**Saccharomyces cerevisiae SEN2, tRNA-splicing endonuclease subunit SEN2**

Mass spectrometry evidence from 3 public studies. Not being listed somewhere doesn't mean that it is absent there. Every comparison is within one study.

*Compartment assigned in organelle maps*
mitochondrion: yeast cells

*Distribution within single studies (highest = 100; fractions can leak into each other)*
fractions of cultured cells: cytosol 100, 3,000 g pellet 42, 1,000 g pellet 37, 12,000 g pellet 19, down to 24,000 g pellet 17

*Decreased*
8 mM DTT (2 h) vs untreated, in whole-cell homogenate of Saccharomyces cerevisiae (strain SSY122) cells grown in SCD medium: 1.7× (n=3)
37 °C vs 23 °C in wild type, in mitochondria isolated from Saccharomyces cerevisiae YPH499 cells: 2× (n=4)

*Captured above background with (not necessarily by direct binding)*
intermembrane space APEX vs no APEX, wild type, in streptavidin pull-downs of biotinylated proteins from isolated mitochondria of Saccharomyces cerevisiae: quantified only in WT IMS-APEX (n=4)